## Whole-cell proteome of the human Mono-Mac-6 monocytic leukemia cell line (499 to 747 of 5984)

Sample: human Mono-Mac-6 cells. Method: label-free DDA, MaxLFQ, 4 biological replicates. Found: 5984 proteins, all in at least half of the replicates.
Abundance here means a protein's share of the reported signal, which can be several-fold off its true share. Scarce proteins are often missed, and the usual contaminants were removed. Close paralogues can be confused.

ATP6V1B2 (V-type proton ATPase subunit B, brain isoform): 0.041%; KIF5B (Kinesin-1 heavy chain): 0.041%; G3BP1 (Ras GTPase-activating protein-binding protein 1): 0.041%; NUCB2 (Nucleobindin-2): 0.041%; PCMT1 (Protein-L-isoaspartate(D-aspartate) O-methyltransferase): 0.041%; ATP5PB (ATP synthase peripheral stalk subunit b, mitochondrial): 0.04%; RANBP1 (Ran-specific GTPase-activating protein): 0.04%; PSMA6 (Proteasome subunit alpha type-6): 0.04%; PYCARD (Apoptosis-associated speck-like protein containing a CARD): 0.04%; PSMC1 (26S proteasome regulatory subunit 4): 0.04%; MARS1 (Methionine--tRNA ligase, cytoplasmic): 0.04%; RPL32 (Large ribosomal subunit protein eL32): 0.04%; ARHGAP45 (Rho GTPase-activating protein 45): 0.04%; LARS1 (Leucine--tRNA ligase, cytoplasmic): 0.04%; ERH (Enhancer of rudimentary homolog): 0.04%; TRAP1 (Heat shock protein 75 kDa, mitochondrial): 0.04%; C1QBP (Complement component 1 Q subcomponent-binding protein, mitochondrial): 0.04%; ALOX5AP (Arachidonate 5-lipoxygenase-activating protein): 0.04%; ACIN1 (Apoptotic chromatin condensation inducer 1): 0.04%; SMARCA5 (SWI/SNF-related matrix-associated actin-dependent regulator of chromatin subfamily A member 5): 0.04%; EIF3L (Eukaryotic translation initiation factor 3 subunit L): 0.039%; STT3A (Dolichyl-diphosphooligosaccharide--protein glycosyltransferase subunit STT3A): 0.039%; FUCA1 (Tissue alpha-L-fucosidase): 0.039%; ARPC3 (Actin-related protein 2/3 complex subunit 3): 0.039%; LASP1 (LIM and SH3 domain protein 1): 0.039%; SAE1 (SUMO-activating enzyme subunit 1): 0.039%; CYRIB (CYFIP-related Rac1 interactor B): 0.039%; MKI67 (Proliferation marker protein Ki-67): 0.039%; COX4I1 (Cytochrome c oxidase subunit 4 isoform 1, mitochondrial): 0.039%; UQCRC2 (Cytochrome b-c1 complex subunit 2, mitochondrial): 0.039%.
BTF3 (Transcription factor BTF3): 0.039%; UPF1 (Regulator of nonsense transcripts 1): 0.039%; LRRFIP1 (Leucine-rich repeat flightless-interacting protein 1): 0.039%; VAT1 (Synaptic vesicle membrane protein VAT-1 homolog): 0.039%; RPL19 (Large ribosomal subunit protein eL19): 0.039%; PSMD13 (26S proteasome non-ATPase regulatory subunit 13): 0.039%; HEXA (Beta-hexosaminidase subunit alpha): 0.039%; CTPS1 (CTP synthase 1): 0.039%; KPNA2 (Importin subunit alpha-1): 0.039%; RAB11A (Ras-related protein Rab-11A): 0.038%; GRN (Progranulin): 0.038%; VDAC3 (Non-selective voltage-gated ion channel VDAC3): 0.038%; SRM (Spermidine synthase): 0.038%; EIF4B (Eukaryotic translation initiation factor 4B): 0.038%; CHCHD3 (MICOS complex subunit MIC19): 0.038%; CSDE1 (Cold shock domain-containing protein E1): 0.038%; RPL14 (Large ribosomal subunit protein eL14): 0.038%; ATP5PD (ATP synthase peripheral stalk subunit d, mitochondrial): 0.038%; GPX1 (Glutathione peroxidase 1): 0.038%; SEC23B (Protein transport protein Sec23B): 0.038%; EIF3F (Eukaryotic translation initiation factor 3 subunit F): 0.038%; CBX3 (Chromobox protein homolog 3): 0.038%; LAMP2 (Lysosome-associated membrane glycoprotein 2): 0.038%; MYCBP2 (E3 ubiquitin-protein ligase MYCBP2): 0.038%; ADAR (Double-stranded RNA-specific adenosine deaminase): 0.038%; AHSA1 (Activator of 90 kDa heat shock protein ATPase homolog 1): 0.037%; SNRNP70 (U1 small nuclear ribonucleoprotein 70 kDa): 0.037%; SF3A1 (Splicing factor 3A subunit 1): 0.037%; ARCN1 (Coatomer subunit delta): 0.037%; RPS26/RPS26P11 (Small ribosomal subunit protein eS26): 0.037%.
VDAC1 (Non-selective voltage-gated ion channel VDAC1): 0.037%; FEN1 (Flap endonuclease 1): 0.037%; SRSF6 (Serine/arginine-rich splicing factor 6): 0.037%; SRP68 (Signal recognition particle subunit SRP68): 0.037%; NPC2 (NPC intracellular cholesterol transporter 2): 0.037%; NUP210 (Nuclear pore membrane glycoprotein 210): 0.037%; RPL22 (Large ribosomal subunit protein eL22): 0.037%; RTN4 (Reticulon-4): 0.037%; GSR (Glutathione reductase, mitochondrial): 0.036%; EIF5 (Eukaryotic translation initiation factor 5): 0.036%; DPP3 (Dipeptidyl peptidase 3): 0.036%; IGF2R (Cation-independent mannose-6-phosphate receptor): 0.036%; TSN (Translin): 0.036%; MTDH (Protein LYRIC): 0.036%; ARHGAP1 (Rho GTPase-activating protein 1): 0.036%; IRF2BP2 (Interferon regulatory factor 2-binding protein 2): 0.036%; ANP32B (Acidic leucine-rich nuclear phosphoprotein 32 family member B): 0.036%; EIF3I (Eukaryotic translation initiation factor 3 subunit I): 0.036%; FDPS (Farnesyl pyrophosphate synthase): 0.036%; PRMT1 (Protein arginine N-methyltransferase 1): 0.036%; KARS1 (Lysine--tRNA ligase): 0.036%; RPLP1 (Large ribosomal subunit protein P1): 0.036%; PPM1G (Protein phosphatase 1G): 0.036%; RSL1D1 (Ribosomal L1 domain-containing protein 1): 0.035%; UBR4 (E3 ubiquitin-protein ligase UBR4): 0.035%; FLT3 (Receptor-type tyrosine-protein kinase FLT3): 0.035%; PDS5A (Sister chromatid cohesion protein PDS5 homolog A): 0.035%; AP2A1 (AP-2 complex subunit alpha-1): 0.035%; CLASP2 (CLIP-associating protein 2): 0.035%; NAP1L1 (Nucleosome assembly protein 1-like 1): 0.035%.
TOR1AIP1 (Torsin-1A-interacting protein 1): 0.035%; ESYT2 (Extended synaptotagmin-2): 0.035%; DOCK8 (Dedicator of cytokinesis protein 8): 0.035%; TUBB8/TUBB8B (Tubulin beta-8 chain): 0.035%; ACSL1 (Long-chain-fatty-acid--CoA ligase 1): 0.035%; PSMC2 (26S proteasome regulatory subunit 7): 0.035%; NHERF1 (Na(+)/H(+) exchange regulatory cofactor NHE-RF1): 0.035%; MAPRE1 (Microtubule-associated protein RP/EB family member 1): 0.035%; HNRNPH3 (Heterogeneous nuclear ribonucleoprotein H3): 0.035%; U2AF1 (Splicing factor U2AF 35 kDa subunit): 0.035%; RPL9 (Large ribosomal subunit protein uL6): 0.034%; HINT1 (Adenosine 5'-monophosphoramidase HINT1): 0.034%; RPL28 (Large ribosomal subunit protein eL28): 0.034%; FBL (rRNA 2'-O-methyltransferase fibrillarin): 0.034%; SNRPD2 (Small nuclear ribonucleoprotein Sm D2): 0.034%; PSMA3 (Proteasome subunit alpha type-3): 0.034%; AIFM1 (Apoptosis-inducing factor 1, mitochondrial): 0.034%; GBE1 (1,4-alpha-glucan-branching enzyme): 0.034%; LBR (Delta(14)-sterol reductase LBR): 0.034%; MAP4 (Microtubule-associated protein): 0.034%; CUL4A (Cullin-4A): 0.034%; RPL30 (Large ribosomal subunit protein eL30): 0.034%; NAT10 (RNA cytidine acetyltransferase): 0.034%; LMNB2 (Lamin-B2): 0.034%; DNAJC8 (DnaJ homolog subfamily C member 8): 0.034%; TARS1 (Threonine--tRNA ligase 1, cytoplasmic): 0.034%; SSR4 (Translocon-associated protein subunit delta): 0.034%; AP1B1 (AP-1 complex subunit beta-1): 0.033%; ACADM (Medium-chain specific acyl-CoA dehydrogenase, mitochondrial): 0.033%; TUBB6 (Tubulin beta-6 chain): 0.033%.
SH3BGRL (Adapter SH3BGRL): 0.033%; UBE2N (Ubiquitin-conjugating enzyme E2 N): 0.033%; STXBP2 (Syntaxin-binding protein 2): 0.033%; EIF3G (Eukaryotic translation initiation factor 3 subunit G): 0.033%; EIF3E (Eukaryotic translation initiation factor 3 subunit E): 0.033%; SMC2 (Structural maintenance of chromosomes protein 2): 0.033%; PSMC6 (26S proteasome regulatory subunit 10B): 0.033%; SMCHD1 (Structural maintenance of chromosomes flexible hinge domain-containing protein 1): 0.033%; TOMM70 (Mitochondrial import receptor subunit TOM70): 0.033%; PSMD7 (26S proteasome non-ATPase regulatory subunit 7): 0.033%; PSMB1 (Proteasome subunit beta type-1): 0.033%; NAPA (Alpha-soluble NSF attachment protein): 0.033%; TPD52L2 (Tumor protein D54): 0.033%; RBM14 (RNA-binding protein 14): 0.033%; AARS1 (Alanine--tRNA ligase, cytoplasmic): 0.033%; PSMC3 (26S proteasome regulatory subunit 6A): 0.033%; PSMD3 (26S proteasome non-ATPase regulatory subunit 3): 0.033%; HLA-C (HLA class I histocompatibility antigen, C alpha chain): 0.032%; SEPTIN7 (Septin-7): 0.032%; SLIRP (SRA stem-loop-interacting RNA-binding protein, mitochondrial): 0.032%; ATAD3A (ATPase family AAA domain-containing protein 3A): 0.032%; MYBBP1A (Myb-binding protein 1A): 0.032%; ADH5 (Alcohol dehydrogenase class-3): 0.032%; LMAN2 (Vesicular integral-membrane protein VIP36): 0.032%; TMX1 (Thioredoxin-related transmembrane protein 1): 0.032%; ADK (Adenosine kinase): 0.032%; GLOD4 (Glyoxalase domain-containing protein 4): 0.032%; MICAL1 ([F-actin]-monooxygenase MICAL1): 0.032%; UBE2L3 (Ubiquitin-conjugating enzyme E2 L3): 0.032%; ARL8B (ADP-ribosylation factor-like protein 8B): 0.032%.
ECHS1 (Enoyl-CoA hydratase, mitochondrial): 0.032%; MYO1F (Unconventional myosin-If): 0.031%; PNN (Pinin): 0.031%; RAB10 (Ras-related protein Rab-10): 0.031%; CDC37 (Hsp90 co-chaperone Cdc37): 0.031%; RPL21 (Large ribosomal subunit protein eL21): 0.031%; ZC3HAV1 (Zinc finger CCCH-type antiviral protein 1): 0.031%; SMARCC1 (SWI/SNF complex subunit SMARCC1): 0.031%; APEH (Acylamino-acid-releasing enzyme): 0.031%; TBCA (Tubulin-specific chaperone A): 0.031%; DNM2 (Dynamin-2): 0.03%; MAN2B1 (Lysosomal alpha-mannosidase): 0.03%; PSMD6 (26S proteasome non-ATPase regulatory subunit 6): 0.03%; RANGAP1 (Ran GTPase-activating protein 1): 0.03%; ALDH9A1 (4-trimethylaminobutyraldehyde dehydrogenase): 0.03%; B4DLN1 (Mitochondrial dicarboxylate carrier): 0.03%; PSMC5 (26S proteasome regulatory subunit 8): 0.03%; NPEPPS (Puromycin-sensitive aminopeptidase): 0.03%; SRP9 (Signal recognition particle 9 kDa protein): 0.03%; AKR1A1 (Aldo-keto reductase family 1 member A1): 0.03%; CAPZA2 (F-actin-capping protein subunit alpha-2): 0.03%; SRP72 (Signal recognition particle subunit SRP72): 0.03%; DPYSL2 (Dihydropyrimidinase-related protein 2): 0.03%; TPP1 (Tripeptidyl-peptidase 1): 0.03%; RAB14 (Ras-related protein Rab-14): 0.03%; MIF (Macrophage migration inhibitory factor): 0.03%; BUB3 (Mitotic checkpoint protein BUB3): 0.03%; UBE2I (SUMO-conjugating enzyme UBC9): 0.03%; EFHD2 (EF-hand domain-containing protein D2): 0.03%; EIF4G2 (Eukaryotic translation initiation factor 4 gamma 2): 0.03%.
RPS6KA1 (Ribosomal protein S6 kinase alpha-1): 0.03%; ATL3 (Atlastin-3): 0.03%; SEPTIN2 (Septin-2): 0.03%; OPA1 (Dynamin-like GTPase OPA1, mitochondrial): 0.029%; RCC1 (Regulator of chromosome condensation): 0.029%; USP14 (Ubiquitin carboxyl-terminal hydrolase 14): 0.029%; DBNL (Drebrin-like protein): 0.029%; RALY (RNA-binding protein Raly): 0.029%; CALU (Calumenin): 0.029%; COX5A (Cytochrome c oxidase subunit 5A, mitochondrial): 0.029%; ANPEP (Aminopeptidase N): 0.029%; STRAP (Serine-threonine kinase receptor-associated protein): 0.029%; NOP56 (Nucleolar protein 56): 0.029%; IDH3A (Isocitrate dehydrogenase [NAD] subunit alpha, mitochondrial): 0.029%; RPL27 (Large ribosomal subunit protein eL27): 0.029%; DOCK2 (Dedicator of cytokinesis protein 2): 0.029%; TXNL1 (Thioredoxin-like protein 1): 0.029%; NOP58 (Nucleolar protein 58): 0.029%; SCP2 (Sterol carrier protein 2): 0.029%; USO1 (General vesicular transport factor p115): 0.029%; LPXN (Leupaxin): 0.029%; API5 (Apoptosis inhibitor 5): 0.029%; EIF3M (Eukaryotic translation initiation factor 3 subunit M): 0.029%; HNRNPUL1 (Heterogeneous nuclear ribonucleoprotein U-like protein 1): 0.028%; MTA2 (Metastasis-associated protein MTA2): 0.028%; PHGDH (D-3-phosphoglycerate dehydrogenase): 0.028%; CHORDC1 (Cysteine and histidine-rich domain-containing protein 1): 0.028%; FKBP1A (Peptidyl-prolyl cis-trans isomerase FKBP1A): 0.028%; CKAP5 (Cytoskeleton-associated protein 5): 0.028%; GLRX3 (Glutaredoxin-3): 0.028%.
COLGALT1 (Procollagen galactosyltransferase 1): 0.028%; RHOG (Rho-related GTP-binding protein RhoG): 0.028%; NANS (N-acetylneuraminate-9-phosphate synthase): 0.028%; HEXB (Beta-hexosaminidase subunit beta): 0.028%; HCFC1 (Host cell factor 1): 0.028%; UQCRC1 (Cytochrome b-c1 complex subunit 1, mitochondrial): 0.028%; TNPO3 (Transportin-3): 0.028%; TRIM25 (E3 ubiquitin/ISG15 ligase TRIM25): 0.028%; GRPEL1 (GrpE protein homolog 1, mitochondrial): 0.028%; PTPRC (Receptor-type tyrosine-protein phosphatase C): 0.028%; ERLIN2 (Erlin-2): 0.028%; SKP1 (S-phase kinase-associated protein 1): 0.028%; HK2 (Hexokinase-2): 0.028%; NOMO2/NOMO3 (BOS complex subunit NOMO2): 0.028%; SMARCC2 (SWI/SNF complex subunit SMARCC2): 0.028%; PSMB7 (Proteasome subunit beta type-7): 0.028%; STAT1 (Signal transducer and activator of transcription 1-alpha/beta): 0.028%; DDX46 (Probable ATP-dependent RNA helicase DDX46): 0.028%; FARSB (Phenylalanine--tRNA ligase beta subunit): 0.028%; BZW2 (eIF5-mimic protein 1): 0.028%; RAP1B/RAP1BL (Ras-related protein Rap-1b): 0.028%; CDKN2A/CDKN2B (Cyclin-dependent kinase inhibitor 2A): 0.027%; HIP1 (Huntingtin-interacting protein 1): 0.027%; ETFB (Electron transfer flavoprotein subunit beta): 0.027%; UBE2V1 (Ubiquitin-conjugating enzyme E2 variant 1): 0.027%; DEK (Protein DEK): 0.027%; RPL29 (Large ribosomal subunit protein eL29): 0.027%; OGDH (2-oxoglutarate dehydrogenase complex component E1): 0.027%; FKBP3 (Peptidyl-prolyl cis-trans isomerase FKBP3): 0.027%; MYL12A (Myosin regulatory light chain 12A): 0.027%.
UBE2M (NEDD8-conjugating enzyme Ubc12): 0.027%; ST13/ST13P5 (Hsc70-interacting protein): 0.027%; PSMA2 (Proteasome subunit alpha type-2): 0.027%; SRP14 (Signal recognition particle 14 kDa protein): 0.027%; SAFB2 (Scaffold attachment factor B2): 0.027%; NCAPD2 (Condensin complex subunit 1): 0.027%; PSMB2 (Proteasome subunit beta type-2): 0.027%; SRPRA (Signal recognition particle receptor subunit alpha): 0.026%; NUP93 (Nuclear pore complex protein Nup93): 0.026%.